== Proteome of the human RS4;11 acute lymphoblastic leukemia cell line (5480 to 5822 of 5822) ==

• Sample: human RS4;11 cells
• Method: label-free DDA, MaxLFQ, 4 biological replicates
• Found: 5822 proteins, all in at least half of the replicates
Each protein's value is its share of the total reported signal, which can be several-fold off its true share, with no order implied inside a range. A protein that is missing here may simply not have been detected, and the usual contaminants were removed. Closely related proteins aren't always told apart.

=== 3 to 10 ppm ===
AGAP2 (Arf-GAP with GTPase, ANK repeat and PH domain-containing protein 2); AGTPBP1 (Cytosolic carboxypeptidase 1); ALKBH8 (tRNA (carboxymethyluridine(34)-5-O)-methyltransferase ALKBH8); ANK2 (Ankyrin-2); ANKRD39 (Ankyrin repeat domain-containing protein 39); APP (Amyloid-beta precursor protein); ATG4C (Cysteine protease ATG4C); BMP2K (BMP-2-inducible protein kinase); CABIN1 (Calcineurin-binding protein cabin-1); CALCOCO1 (Calcium-binding and coiled-coil domain-containing protein 1); CAMK4 (Calcium/calmodulin-dependent protein kinase type IV); CCNT2 (Cyclin-T2); CD96 (T-cell surface protein tactile); CDCA2 (Cell division cycle-associated protein 2); CENPP (Centromere protein P).
CENPT (Centromere protein T); CFAP36 (Cilia- and flagella-associated protein 36); CHCHD10 (Coiled-coil-helix-coiled-coil-helix domain-containing protein 10, mitochondrial); CIB1 (Calcium and integrin-binding protein 1); CINP (Cyclin-dependent kinase 2-interacting protein); CLK2 (Dual specificity protein kinase CLK2); CLN5 (Bis(monoacylglycero)phosphate synthase CLN5); CMC1 (COX assembly mitochondrial protein homolog); CNOT8 (CCR4-NOT transcription complex subunit 8); CRADD (Death domain-containing protein CRADD); CTH (Cystathionine gamma-lyase); DENND6A (Protein DENND6A); DESI2 (Deubiquitinase DESI2); DHRS1 (Dehydrogenase/reductase SDR family member 1); DLL3 (Delta-like protein 3).
DNA2 (DNA replication ATP-dependent helicase/nuclease DNA2); DNAJB4 (DnaJ homolog subfamily B member 4); DNM1 (Dynamin-1); DTWD1 (tRNA-uridine aminocarboxypropyltransferase 1); EOGT (EGF domain-specific O-linked N-acetylglucosamine transferase); ERCC6L (DNA excision repair protein ERCC-6-like); EXOG (Nuclease EXOG, mitochondrial); EXTL2 (Exostosin-like 2); FAM83D (Protein FAM83D); FBXL18 (F-box/LRR-repeat protein 18); FBXO45 (F-box/SPRY domain-containing protein 1); FBXO5 (F-box only protein 5); FIZ1 (Flt3-interacting zinc finger protein 1); FUT4 (Alpha-(1,3)-fucosyltransferase 4); GALNS (N-acetylgalactosamine-6-sulfatase).
GLRX2 (Glutaredoxin-2, mitochondrial); GMPR (GMP reductase 1); HCK (Tyrosine-protein kinase HCK); HJURP (Holliday junction recognition protein); HSF2 (Heat shock factor protein 2); INO80E (INO80 complex subunit E); ITFG2 (KICSTOR complex protein ITFG2); ITM2A (Integral membrane protein 2A); KIAA0319L (Dyslexia-associated protein KIAA0319-like protein); KYAT1 (Kynurenine--oxoglutarate transaminase 1); LARP1B (La-related protein 1B); LIN54 (Protein lin-54 homolog); LRP8 (Low-density lipoprotein receptor-related protein 8); LYRM4 (LYR motif-containing protein 4); LZTR1 (Leucine-zipper-like transcriptional regulator 1).
MANEA (Glycoprotein endo-alpha-1,2-mannosidase); MAP3K2 (Mitogen-activated protein kinase kinase kinase 2); MAST3 (Microtubule-associated serine/threonine-protein kinase 3); MED13L (Mediator of RNA polymerase II transcription subunit 13-like); MEFV (Pyrin); METTL9 (Protein-L-histidine N-pros-methyltransferase); MFGE8 (Lactadherin); MMAA (Methylmalonic aciduria type A protein, mitochondrial); MMACHC (Cyanocobalamin reductase / alkylcobalamin dealkylase); MROH1 (Maestro heat-like repeat-containing protein family member 1); MSL3 (MSL complex subunit 3); MYBL2 (Myb-related protein B); NAA80 (N-alpha-acetyltransferase 80); NUDT16 (U8 snoRNA-decapping enzyme); OTUD5 (OTU domain-containing protein 5).
PACC1 (Proton-activated chloride channel); PAGR1 (PAXIP1-associated glutamate-rich protein 1); PARP4 (Protein mono-ADP-ribosyltransferase PARP4); PDF (Peptide deformylase, mitochondrial); PIGN (GPI ethanolamine phosphate transferase 1); PKN2 (Serine/threonine-protein kinase N2); PLA2G15 (Lysosomal phospholipase A and acyltransferase); PLXND1 (Plexin-D1); PPCDC (Phosphopantothenoylcysteine decarboxylase); PTAR1 (Protein prenyltransferase alpha subunit repeat-containing protein 1); PURB (Transcriptional regulator protein Pur-beta); RAD54B (DNA repair and recombination protein RAD54B); RANBP6 (Ran-binding protein 6); RAPGEF1 (Rap guanine nucleotide exchange factor 1); RBFOX2/RBFOX1 (RNA binding protein fox-1 homolog 2).
RBM23 (Probable RNA-binding protein 23); RELB (Transcription factor RelB); RNF170 (E3 ubiquitin-protein ligase RNF170); SKA2 (Spindle and kinetochore-associated protein 2); SLC16A7 (Monocarboxylate transporter 2); SLC27A1 (Long-chain fatty acid transport protein 1); SLC67A1 (Solute carrier family 67 member A1); SMCR8 (Guanine nucleotide exchange protein SMCR8); SPDL1 (Protein Spindly); SPPL2B (Signal peptide peptidase-like 2B); SRR (Serine racemase); SSBP3 (Single-stranded DNA-binding protein 3); SSH3 (Protein phosphatase Slingshot homolog 3); STXBP5 (Syntaxin-binding protein 5); SYNGR1 (Synaptogyrin-1).
TAX1BP1 (Tax1-binding protein 1); TBC1D17 (TBC1 domain family member 17); TDRD7 (Tudor domain-containing protein 7); TFPT (TCF3 fusion partner); THEMIS2 (Protein THEMIS2); TIMM17A (Mitochondrial import inner membrane translocase subunit Tim17-A); TM2D3 (TM2 domain-containing protein 3); TMCO6 (Transmembrane and coiled-coil domain-containing protein 6); TOMM6 (Mitochondrial import receptor subunit TOM6 homolog); TP53BP2 (Apoptosis-stimulating of p53 protein 2); TRIP10 (Cdc42-interacting protein 4); TSEN15 (tRNA-splicing endonuclease subunit Sen15); UBAP1 (Ubiquitin-associated protein 1); UEVLD (Ubiquitin-conjugating enzyme E2 variant 3); VPS8 (Vacuolar protein sorting-associated protein 8 homolog).
YPEL5 (Protein yippee-like 5); YY1AP1 (YY1-associated protein 1); ZFTRAF1 (Zinc finger TRAF-type-containing protein 1); ZNF106 (Zinc finger protein 106); ZNF512B (Zinc finger protein 512B); ZNF691 (Zinc finger protein 691).

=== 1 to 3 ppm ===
ACAD8 (Isobutyryl-CoA dehydrogenase, mitochondrial); ACOT11 (Acyl-coenzyme A thioesterase 11); ACTMAP (Actin maturation protease); ADAM15 (Disintegrin and metalloproteinase domain-containing protein 15); ALG12 (Dol-P-Man:Man(7)GlcNAc(2)-PP-Dol alpha-1,6-mannosyltransferase); ALG2 (Alpha-1,3/1,6-mannosyltransferase ALG2); ALG9 (Alpha-1,2-mannosyltransferase ALG9); ALKBH3 (Alpha-ketoglutarate-dependent dioxygenase alkB homolog 3); ALKBH7 (Alpha-ketoglutarate-dependent dioxygenase alkB homolog 7, mitochondrial).
ANAPC13 (Anaphase-promoting complex subunit 13); ANKRD46 (Ankyrin repeat domain-containing protein 46); ANKRD52 (Serine/threonine-protein phosphatase 6 regulatory ankyrin repeat subunit C); AP4E1 (AP-4 complex subunit epsilon-1); AP4M1 (AP-4 complex subunit mu-1); AP5B1 (AP-5 complex subunit beta-1); APOBEC3F (DNA dC->dU-editing enzyme APOBEC-3F); ARHGAP11A (Rho GTPase-activating protein 11A); ARHGEF12 (Rho guanine nucleotide exchange factor 12).
ARL5B (ADP-ribosylation factor-like protein 5B); ASNS (Asparagine synthetase [glutamine-hydrolyzing]); ATP11B (Phospholipid-transporting ATPase IF); B4GALT1 (Beta-1,4-galactosyltransferase 1); BAG3 (BAG family molecular chaperone regulator 3); BCL2L1 (Bcl-2-like protein 1); BLTP2 (Bridge-like lipid transfer protein family member 2); BORCS5 (BLOC-1-related complex subunit 5); BTBD2 (BTB/POZ domain-containing protein 2).
CD37 (Leukocyte antigen CD37); CDC25C (M-phase inducer phosphatase 3); CEP76 (Centrosomal protein of 76 kDa); CHKA (Choline kinase alpha); CKM (Creatine kinase M-type); CNOT6 (CCR4-NOT transcription complex subunit 6); COMMD7 (COMM domain-containing protein 7); COX16 (Cytochrome c oxidase assembly protein COX16 homolog, mitochondrial); CSNK1G3 (Casein kinase I isoform gamma-3).
CYP11A1 (Cholesterol side-chain cleavage enzyme, mitochondrial); DCPS (m7GpppX diphosphatase); DDX60L (Probable ATP-dependent RNA helicase DDX60-like); DENND10/DENND10P1 (DENN domain-containing protein 10); DENND11 (DENN domain-containing protein 11); DFFB (DNA fragmentation factor subunit beta); DNAJC12 (DnaJ homolog subfamily C member 12); DPH6 (Diphthine--ammonia ligase); DTWD2 (tRNA-uridine aminocarboxypropyltransferase 2).
DUSP11 (RNA/RNP complex-1-interacting phosphatase); DVL3 (Segment polarity protein dishevelled homolog DVL-3); EEIG2 (EEIG family member 2); EHBP1 (EH domain-binding protein 1); EPHX2 (Bifunctional epoxide hydrolase 2); ERLEC1 (Endoplasmic reticulum lectin 1); ETV6 (Transcription factor ETV6); FAM117A (Protein FAM117A); FAM118A (Protein FAM118A).
FAM120B (Constitutive coactivator of peroxisome proliferator-activated receptor gamma); FAM177A1 (Protein FAM177A1); FAM8A1 (Protein FAM8A1); FBXL12 (F-box/LRR-repeat protein 12); FOXP4 (Forkhead box protein P4); FRMD8 (FERM domain-containing protein 8); GAN (Gigaxonin); GAS6 (Growth arrest-specific protein 6); GEMIN7 (Gem-associated protein 7).
GPSM3 (G-protein-signaling modulator 3); GTF2H5 (General transcription factor IIH subunit 5); HDHD3 (Haloacid dehalogenase-like hydrolase domain-containing protein 3); HSPA4L (Heat shock 70 kDa protein 4L); IGF2 (Insulin-like growth factor 2); IKBIP (Inhibitor of nuclear factor kappa-B kinase-interacting protein); IL17RA (Interleukin-17 receptor A); INO80C (INO80 complex subunit C); INTS15 (Integrator complex subunit 15).
INTS6L (Integrator complex subunit 6-like); IQGAP3 (Ras GTPase-activating-like protein IQGAP3); IRF2BPL (Probable E3 ubiquitin-protein ligase IRF2BPL); ISG20 (Interferon-stimulated gene 20 kDa protein); JAK2 (Tyrosine-protein kinase JAK2); JUNB (Transcription factor JunB); JUP (Junction plakoglobin); KCNMB1 (Calcium-activated potassium channel subunit beta-1); KCTD18 (BTB/POZ domain-containing protein KCTD18).
KDM8 (Bifunctional peptidase and arginyl-hydroxylase JMJD5); KIF16B (Kinesin-like protein KIF16B); KIF1C (Kinesin-like protein KIF1C); KPTN (KICSTOR complex protein kaptin); LIG4 (DNA ligase 4); LIMK1 (LIM domain kinase 1); MACIR (Macrophage immunometabolism regulator); MAN1B1 (Endoplasmic reticulum mannosyl-oligosaccharide 1,2-alpha-mannosidase); MAN2A2 (Alpha-mannosidase 2x).
MAP3K1 (Mitogen-activated protein kinase kinase kinase 1); MAPK7 (Mitogen-activated protein kinase 7); MAPKAP1 (Target of rapamycin complex 2 subunit MAPKAP1); MAPKBP1 (Mitogen-activated protein kinase-binding protein 1); MBTD1 (MBT domain-containing protein 1); MCUB (Calcium uniporter regulatory subunit MCUb, mitochondrial); MED31 (Mediator of RNA polymerase II transcription subunit 31); MEF2A (Myocyte-specific enhancer factor 2A); MEX3B (RNA-binding protein MEX3B).
MICALL2 (MICAL-like protein 2); MOCS2 (Molybdopterin synthase catalytic subunit); MPP7 (MAGUK p55 subfamily member 7); MRS2 (Magnesium transporter MRS2 homolog, mitochondrial); MTMR2 (Phosphatidylinositol-3,5-bisphosphate 3-phosphatase MTMR2); NADK (NAD kinase); NCOA6 (Nuclear receptor coactivator 6); NFIX (Nuclear factor 1 X-type); NIBAN1 (Protein Niban 1).
NLRP2 (NACHT, LRR and PYD domains-containing protein 2); NLRP3 (NACHT, LRR and PYD domains-containing protein 3); NTAQ1 (Protein N-terminal glutamine amidohydrolase); NUDT18 (8-oxo-dGDP phosphatase NUDT18); ODR4 (Protein odr-4 homolog); OIP5 (Protein Mis18-beta); PANK2 (Pantothenate kinase 2, mitochondrial); PDK1 ([Pyruvate dehydrogenase (acetyl-transferring)] kinase isozyme 1, mitochondrial); PDZD11 (PDZ domain-containing protein 11).
PGS1 (CDP-diacylglycerol--glycerol-3-phosphate 3-phosphatidyltransferase, mitochondrial); PIEZO1 (Piezo-type mechanosensitive ion channel component 1); PIK3C2B (Phosphatidylinositol 4-phosphate 3-kinase C2 domain-containing subunit beta); PIK3CA (Phosphatidylinositol 4,5-bisphosphate 3-kinase catalytic subunit alpha isoform); POT1 (Protection of telomeres protein 1); PPP1R13B (Apoptosis-stimulating of p53 protein 1); PRDM10 (PR domain zinc finger protein 10); PRMT6 (Protein arginine N-methyltransferase 6); PSMG3 (Proteasome assembly chaperone 3).
PSMG4 (Proteasome assembly chaperone 4); PSTPIP2 (Proline-serine-threonine phosphatase-interacting protein 2); PTGR3 (Prostaglandin reductase 3); PUS3 (tRNA pseudouridine(38/39) synthase); PUSL1 (tRNA pseudouridine synthase-like 1); PXN (Paxillin); Q6ZSR9 (Uncharacterized protein FLJ45252); RAB24 (Ras-related protein Rab-24); RAB2B (Ras-related protein Rab-2B).
RABL2B/RABL2A (Rab-like protein 2B); RC3H1 (Roquin-1); REEP6 (Receptor expression-enhancing protein 6); RHOF (Rho-related GTP-binding protein RhoF); RNF135 (E3 ubiquitin-protein ligase RNF135); RNF149 (E3 ubiquitin-protein ligase RNF149); RNF7 (RING-box protein 2); RYBP (RING1 and YY1-binding protein); SCARA5 (Scavenger receptor class A member 5).
SEPSECS (O-phosphoseryl-tRNA(Sec) selenium transferase); SGK3 (Serine/threonine-protein kinase Sgk3); SH2D3C (SH2 domain-containing protein 3C); SIGIRR (Single Ig IL-1-related receptor); SIL1 (Nucleotide exchange factor SIL1); SIPA1L1 (Signal-induced proliferation-associated 1-like protein 1); SLC11A2 (Natural resistance-associated macrophage protein 2); SLC12A6 (Solute carrier family 12 member 6); SLC15A4 (Solute carrier family 15 member 4).
SLC25A15 (Mitochondrial ornithine transporter 1); SLC27A3 (Long-chain fatty acid transport protein 3); SLC30A6 (Zinc transporter 6); SLC35B1 (Solute carrier family 35 member B1); SLC38A10 (Solute carrier family 38 member 10); SLC5A3 (Sodium/myo-inositol cotransporter); SLC66A3 (Solute carrier family 66 member 3); SLC9A1 (Sodium/hydrogen exchanger 1); SMDT1 (Essential MCU regulator, mitochondrial).
SMG5 (Nonsense-mediated mRNA decay factor SMG5); SMIM8 (Small integral membrane protein 8); SNRNP48 (U11/U12 small nuclear ribonucleoprotein 48 kDa protein); SORL1 (Sortilin-related receptor); SORT1 (Sortilin); SPRY2 (Protein sprouty homolog 2); SSNA1 (Microtubule nucleation factor SSNA1); STK25 (Serine/threonine-protein kinase 25); STX10 (Syntaxin-10).
SYT1/SYT2 (Synaptotagmin-1); TBC1D31 (TBC1 domain family member 31); TBPL1 (TATA box-binding protein-like 1); TENT2 (Poly(A) RNA polymerase GLD2); TFR2 (Transferrin receptor protein 2); TGIF2/TGIF1 (Homeobox protein TGIF2); TIMP1 (Metalloproteinase inhibitor 1); TM7SF3 (Transmembrane 7 superfamily member 3); TMEM69 (Transmembrane protein 69).
TPST2 (Protein-tyrosine sulfotransferase 2); TRAPPC10 (Trafficking protein particle complex subunit 10); TRAPPC2/TRAPPC2B (Trafficking protein particle complex subunit 2); TRAPPC2L (Trafficking protein particle complex subunit 2-like protein); TRAPPC6A (Trafficking protein particle complex subunit 6A); TRAPPC6B (Trafficking protein particle complex subunit 6B); TSC1 (Hamartin); TSR2 (Pre-rRNA-processing protein TSR2 homolog); TWNK (Twinkle mtDNA helicase).
TYSND1 (Peroxisomal leader peptide-processing protease); UPRT (Uracil phosphoribosyltransferase homolog); USP40 (Ubiquitin carboxyl-terminal hydrolase 40); WDFY1 (WD repeat and FYVE domain-containing protein 1); WDR13 (WD repeat-containing protein 13); WDTC1 (WD and tetratricopeptide repeats protein 1); XRCC3 (DNA repair protein XRCC3); YAF2 (YY1-associated factor 2); YIF1A (Protein YIF1A).
YIF1B (Protein YIF1B); ZBED1 (E3 SUMO-protein ligase ZBED1); ZFC3H1 (Zinc finger C3H1 domain-containing protein); ZNF121 (Zinc finger protein 121); ZNF581 (Zinc finger protein 581); ZYG11B (Protein zyg-11 homolog B).

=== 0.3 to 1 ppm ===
CHSY1 (Chondroitin sulfate synthase 1); CNST (Consortin); ISYNA1 (Inositol-3-phosphate synthase 1); LACTB (Serine beta-lactamase-like protein LACTB, mitochondrial); MRPL52 (Large ribosomal subunit protein mL52); MYOF (Myoferlin); OGFRL1 (Opioid growth factor receptor-like protein 1); RTN2 (Reticulon-2); SLC25A30 (Kidney mitochondrial carrier protein 1); SNX20 (Sorting nexin-20); ST7 (Suppressor of tumorigenicity 7 protein); ZNF444 (Zinc finger protein 444); ZNF654 (Zinc finger protein 654).